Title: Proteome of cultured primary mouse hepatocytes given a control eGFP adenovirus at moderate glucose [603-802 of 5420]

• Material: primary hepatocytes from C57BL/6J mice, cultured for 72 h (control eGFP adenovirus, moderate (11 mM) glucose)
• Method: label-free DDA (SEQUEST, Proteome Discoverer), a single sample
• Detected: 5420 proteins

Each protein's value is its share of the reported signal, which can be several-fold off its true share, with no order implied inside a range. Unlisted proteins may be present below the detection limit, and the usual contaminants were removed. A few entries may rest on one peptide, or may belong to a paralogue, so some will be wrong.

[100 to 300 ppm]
Bile salt export pump (Abcb11); 3-ketoacyl-CoA thiolase A, peroxisomal (Acaa1a); Acetyl-CoA carboxylase 1 (Acaca); Short/branched chain specific acyl-CoA dehydrogenase, mitochondrial (Acadsb); Actin-related protein 2 (Actr2); Actin-related protein 3 (Actr3); N-acyl-aliphatic-L-amino acid amidohydrolase (Acy1); N-acyl-aromatic-L-amino acid amidohydrolase (carboxylate-forming) (Acy3).
Guanidino acid hydrolase, mitochondrial (Agmat); Delta-aminolevulinic acid dehydratase (Alad); Acidic leucine-rich nuclear phosphoprotein 32 family member A (Anp32a); Annexin A3 (Anxa3); AP-2 complex subunit beta (Ap2b1); AP-2 complex subunit mu (Ap2m1); Apolipoprotein A-I (Apoa1); ADP-ribosylation factor GTPase-activating protein 1 (Arfgap1).
Actin-related protein 2/3 complex subunit 2 (Arpc2); Asialoglycoprotein receptor 1 (Asgr1); Bifunctional purine biosynthesis protein ATIC (Atic); Phospholipid-transporting ATPase 11C (Atp11c); Sarcoplasmic/endoplasmic reticulum calcium ATPase 2 (Atp2a2); V-type proton ATPase catalytic subunit A (Atp6v1a); Ataxin-10 (Atxn10); 3'(2'),5'-bisphosphate nucleotidase 1 (Bpnt1).
Complement component 1 Q subcomponent-binding protein, mitochondrial (C1qbp); Complement C3 (C3); Caldesmon 1 (Cald1); Calmodulin-2 (Calm2); Cullin-associated NEDD8-dissociated protein 1 (Cand1); Adenylyl cyclase-associated protein 1 (Cap1); F-actin-capping protein subunit beta (Capzb); 3-oxoacyl-[acyl-carrier-protein] reductase (Cbr4).
Acylcarnitine hydrolase (Ces2c); Pyrethroid hydrolase Ces2e (Ces2e); CDGSH iron-sulfur domain-containing protein 1 (Cisd1); Clustered mitochondria protein homolog (Cluh); Citramalyl-CoA lyase, mitochondrial (Clybl); Carboxymethylenebutenolidase homolog (Cmbl); Calponin-3 (Cnn3); Coatomer subunit beta (Copb1).
Coatomer subunit beta' (Copb2); Coatomer subunit gamma-1 (Copg1); Cytochrome c oxidase subunit (Cox6a1); Copine-3 (Cpne3); Oxygen-dependent coproporphyrinogen-III oxidase, mitochondrial (Cpox); Peroxisomal carnitine O-octanoyltransferase (Crot); Alpha-crystallin B chain (Cryab); Catenin delta 1 (Ctnnd1).
Cathepsin B (Ctsb); Cytochrome b5 type B (Cyb5b); Cytochrome P450 20A1 (Cyp20a1); Cytochrome P450 2C44 (Cyp2c23); Cytochrome P450 2C54 (Cyp2c54); Cytochrome P450, family 2, subfamily c, polypeptide 67 (Cyp2c67); Cytochrome P450 2J5 (Cyp2j5); Cytochrome P450 3A13 (Cyp3a13).
Cytochrome P450 4A12A (Cyp4a12a); Lanosterol 14-alpha demethylase (Cyp51a1); Cytochrome P450 7B1 (Cyp7b1); Dynactin subunit 2 (Dctn2); N(G),N(G)-dimethylarginine dimethylaminohydrolase 1 (Ddah1); DNA damage-binding protein 1 (Ddb1); ATP-dependent RNA helicase DDX1 (Ddx1); Trans-1,2-dihydrobenzene-1,2-diol dehydrogenase (Dhdh).
ATP-dependent RNA helicase A (Dhx9); Aspartyl aminopeptidase (Dnpep); Dipeptidyl peptidase 4 (Dpp4); Dihydropyrimidine dehydrogenase [NADP(+)] (Dpyd); Delta(3,5)-Delta(2,4)-dienoyl-CoA isomerase, mitochondrial (Ech1); Enoyl-CoA hydratase domain-containing protein 2, mitochondrial (Echdc2); Eukaryotic translation initiation factor 3 subunit B (Eif3b); Eukaryotic translation initiation factor 3 subunit E (Eif3e).
Eukaryotic translation initiation factor 5 (Eif5); ER membrane protein complex subunit 10 (Emc10); Endoplasmic reticulum aminopeptidase 1 (Erap1); Endoplasmic reticulum-Golgi intermediate compartment protein 1 (Ergic1); Endoplasmic reticulum resident protein 44 (Erp44); Fatty acid-binding protein 5 (Fabp5); Protein FAM162A (Fam162a); Phenylalanine--tRNA ligase beta subunit (Farsb).
rRNA 2'-O-methyltransferase fibrillarin (Fbl); Ferrochelatase, mitochondrial (Fech); Peptidyl-prolyl cis-trans isomerase FKBP1A (Fkbp1a); Peptidyl-prolyl cis-trans isomerase FKBP4 (Fkbp4); Vitamin D-binding protein (Gc); Glucokinase regulatory protein (Gckr); Glycerol kinase (Gk); Beta-galactosidase (Glb1).
Fms-related tyrosine kinase 3 ligand (Gm45713); Glycerol-3-phosphate dehydrogenase, mitochondrial (Gpd2); GrpE protein homolog 1, mitochondrial (Grpel1); Glutathione S-transferase Mu 2 (Gstm2); Glycogen [starch] synthase, liver (Gys2); Histone H1.0 (H1-0); Alpha globin 1 (Hba-a1); Adenosine 5'-monophosphoramidase HINT2 (Hint2).
High mobility group protein B1 (Hmgb1); Heterogeneous nuclear ribonucleoprotein D0 (Hnrnpd); Hypoxanthine-guanine phosphoribosyltransferase (Hprt1); Very-long-chain 3-oxoacyl-CoA reductase (Hsd17b12); Hydroxysteroid dehydrogenase-like protein 2 (Hsdl2); Insulin-degrading enzyme (Ide); Isocitrate dehydrogenase (Idh3a); Importin-5 (Ipo5).
Isochorismatase domain-containing protein 2A (Isoc2a); Integrin beta-1 (Itgb1); Vesicular integral-membrane protein VIP36 (Lman2); Core histone macro-H2A.1 (Macroh2a1); Dual specificity mitogen-activated protein kinase kinase 1 (Map2k1); Methionine--tRNA ligase, cytoplasmic (Mars1); Mitochondrial pyruvate carrier 2 (Mpc2); 3-mercaptopyruvate sulfurtransferase (Mpst).
Moesin (Msn); Mitochondrial peptide methionine sulfoxide reductase (Msra); Metallothionein-2 (Mt2); Mitochondrial amidoxime-reducing component 1 (Mtarc1); Major urinary protein 14 (Mup14); Myelin expression factor 2 (Myef2); Unconventional myosin-Ib (Myo1b); Unconventional myosin-Ic (Myo1c).
Nascent polypeptide-associated complex subunit alpha, muscle-specific form (Naca); NAD kinase 2, mitochondrial (Nadk2); Bifunctional heparan sulfate N-deacetylase/N-sulfotransferase 1 (Ndst1); NADH dehydrogenase [ubiquinone] 1 alpha subcomplex subunit 13 (Ndufa13); NADH dehydrogenase [ubiquinone] 1 alpha subcomplex subunit 8 (Ndufa8); NADH dehydrogenase [ubiquinone] 1 beta subcomplex subunit 8, mitochondrial (Ndufb8); NADH dehydrogenase [ubiquinone] flavoprotein 2, mitochondrial (Ndufv2); Na(+)/H(+) exchange regulatory cofactor NHE-RF1 (Nherf1).
Protein NipSnap homolog 3B (Nipsnap3b); Ribosyldihydronicotinamide dehydrogenase [quinone] (Nqo2); Obg-like ATPase 1 (Ola1); Dynamin-like GTPase OPA1, mitochondrial (Opa1); 5-oxoprolinase (Oplah); Ubiquitin thioesterase OTUB1 (Otub1); Platelet-activating factor acetylhydrolase IB subunit beta (Pafah1b1); Bifunctional 3'-phosphoadenosine 5'-phosphosulfate synthase 2 (Papss2).
Phenazine biosynthesis-like protein domain containing 1 (Pbld1); Ethanolamine-phosphate cytidylyltransferase (Pcyt2); PDZ and LIM domain protein 1 (Pdlim1); Phosphatidylethanolamine-binding protein 1 (Pebp1); ATP-dependent 6-phosphofructokinase, liver type (Pfkl); D-3-phosphoglycerate dehydrogenase (Phgdh); Pyridoxine-5'-phosphate oxidase (Pnpo); Inorganic pyrophosphatase 2, mitochondrial (Ppa2).
Serine/threonine-protein phosphatase PP1-alpha catalytic subunit (Ppp1ca); Peroxiredoxin-2 (Prdx2); Peroxiredoxin-4 (Prdx4); Glucosidase 2 subunit beta (Prkcsh); Phosphoserine aminotransferase (Psat1); Proteasome subunit alpha type-2 (Psma2); Proteasome subunit alpha type-6 (Psma6); Proteasome subunit alpha type-7 (Psma7).
Proteasome subunit beta type-1 (Psmb1); Proteasome subunit beta type-5 (Psmb5); 26S proteasome regulatory subunit 7 (Psmc2); 26S proteasome regulatory subunit 6B (Psmc4); 26S proteasome regulatory subunit 10B (Psmc6); 26S proteasome non-ATPase regulatory subunit 1 (Psmd1); 26S proteasome non-ATPase regulatory subunit 13 (Psmd13); 26S proteasome non-ATPase regulatory subunit 3 (Psmd3).
Proteasome activator complex subunit 2 (Psme2); Prostaglandin reductase-3 (Ptgr3); Parathymosin (Ptms); Glutamine--tRNA ligase (Qars1); GTP-binding nuclear protein Ran (Ran); Arginine--tRNA ligase, cytoplasmic (Rars1); Retinol dehydrogenase 11 (Rdh11); Retinol dehydrogenase 14 (Rdh14).
Transforming protein RhoA (Rhoa); Ribonuclease T2-A (Rnaset2a); Large ribosomal subunit protein uL5 (Rpl11); Large ribosomal subunit protein eL32 (Rpl32); Large ribosomal subunit protein eL34 (Rpl34); Large ribosomal subunit protein uL29 (Rpl35); Ubiquitin-ribosomal protein eS31 fusion protein (Rps27a); RNA-splicing ligase RtcB homolog (Rtcb).
L-serine dehydratase/L-threonine deaminase (Sds); Protein transport protein Sec31A (Sec31a); Septin-9 (Septin9); Alpha-1-antitrypsin 1-4 (Serpina1d); Splicing factor proline/glutamine rich (polypyrimidine tract binding protein associated) (Sfpq); Sideroflexin-1 (Sfxn1); Mitochondrial 2-oxoglutarate/malate carrier protein (Slc25a11); Solute carrier organic anion transporter family member 1B2 (Slco1b2).
Spectrin beta chain, non-erythrocytic 1 (Sptbn1); Dolichyl-diphosphooligosaccharide--protein glycosyltransferase subunit STT3A (Stt3a); Sulfotransferase 1 family member D1 (Sult1d1); Transmembrane emp24 domain-containing protein 10 (Tmed10); Mitochondrial import receptor subunit TOM70 (Tomm70); Tetratricopeptide repeat protein 38 (Ttc38); Tubulin alpha-4A chain (Tuba4a); Thioredoxin reductase 1, cytoplasmic (Txnrd1).
NEDD8-activating enzyme E1 catalytic subunit (Uba3); UDP-glucose:glycoprotein glucosyltransferase 1 (Uggt1); Regulator of nonsense transcripts 1 (Upf1); General vesicular transport factor p115 (Uso1); Vesicle-associated membrane protein-associated protein A (Vapa); Vacuolar protein sorting-associated protein 35 (Vps35); Y-box-binding protein 1 (Ybx1); 14-3-3 protein gamma (Ywhag).